== AKR1B1 – Aldo_ket_red domain-containing protein in Gallus gallus [A0A8V0YJV4] ==

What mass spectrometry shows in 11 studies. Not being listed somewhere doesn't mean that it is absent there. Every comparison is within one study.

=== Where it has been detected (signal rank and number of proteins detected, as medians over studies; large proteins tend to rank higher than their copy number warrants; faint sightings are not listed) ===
* brain: no. 220 of 6300 (1 study)
* chondrogenic micromass culture: no. 350 of 5900 (1 study)
* breast muscle: no. 140 of 840 (2 studies, 92 to 200)
* midbrain: no. 430 of 5800 (1 study)
* DT40 cells: no. 810 of 5100 (2 studies, 690 to 920)
* blood plasma: no. 370 of 660 (1 study)
* liver: no. 1200 of 5300 (1 study)
* embryonic fibroblasts: no. 860 of 2300 (1 study)

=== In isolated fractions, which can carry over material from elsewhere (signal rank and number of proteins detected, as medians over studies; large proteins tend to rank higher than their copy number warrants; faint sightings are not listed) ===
* pectoralis major muscle, sarcoplasmic reticulum: no. 310 of 1700 (1 study)
* DT40 cells, chromatin: no. 1200 of 4200 (1 study)

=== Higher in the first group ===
* day 15 vs day 1 of chondrogenic culture [chondrogenic micromass cultures from chicken embryonic limb bud chondroprogenitor cells]: 2.7× (n=3)
* day 6 vs day 1 of chondrogenic culture [chondrogenic micromass cultures from chicken embryonic limb bud chondroprogenitor cells]: 2.4× (n=3)